Title: Negative-mode phospholipids in 1-month-old human brain organoids: PTEN/TP53 knockout versus wild type

Brain organoids were grown from human induced pluripotent stem cells that were either unedited or carried CRISPR/Cas9 knockouts of PTEN and TP53, two tumour suppressors often lost in glioblastoma. PTEN restrains PI3K–AKT signalling and p53 guards the genome, so their combined loss is used here to model early steps of glioblastoma formation. Whole organoids were collected at one month, and lipids were measured by HILIC LC-MS in negative-ion mode.

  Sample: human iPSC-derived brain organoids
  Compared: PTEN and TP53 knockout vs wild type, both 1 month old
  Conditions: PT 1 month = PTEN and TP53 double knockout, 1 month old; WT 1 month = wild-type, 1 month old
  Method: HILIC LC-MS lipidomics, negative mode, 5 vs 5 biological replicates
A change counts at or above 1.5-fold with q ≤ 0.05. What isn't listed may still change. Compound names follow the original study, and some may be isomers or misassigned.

Of 163 compounds compared, 9 were higher and 10 lower in “PT 1 month” than in “WT 1 month”.

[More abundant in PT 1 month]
  LPG 22:6; 2.2×, 5/5 agree
  PE 40:2; 2.1×, 5/5 agree
  PG 38:2; 2×, 5/5 agree
  PE 38:2; 2×, 5/5 agree
  LPE O-18:2; 1.9×, 5/5 agree
  PG 36:1; 1.7×, 5/5 agree
  PG 32:1; 1.7×, 5/5 agree
  LPE O-18:1; 1.6×, 5/5 agree
  LPE O-16:1; 1.6×, 5/5 agree

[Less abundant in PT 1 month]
  PE O-32:3; 3.5×, 5/5 agree
  PE 34:5; 2.4×, 5/5 agree
  PG 34:3; 2.3×, 5/5 agree
  PE O-34:4; 2.2×, 5/5 agree
  PG 38:6; 2×, 5/5 agree
  PE O-34:0; 1.9×, 5/5 agree
  PG 38:5; 1.8×, 5/5 agree
  PS 34:2; 1.7×, 5/5 agree
  PI 34:2; 1.7×, 5/5 agree
  PE 34:4; 1.7×, 5/5 agree

Several ether-linked ethanolamine phospholipids, such as PE O-32:3, PE O-34:4 and PE O-34:0, are lower in the knockout organoids. Some ether-linked lyso-PE species (LPE O-18:2, O-18:1, O-16:1) are higher. The mutant organoids come from edited clones of one iPSC line, so some differences may reflect the clone as well as the genes.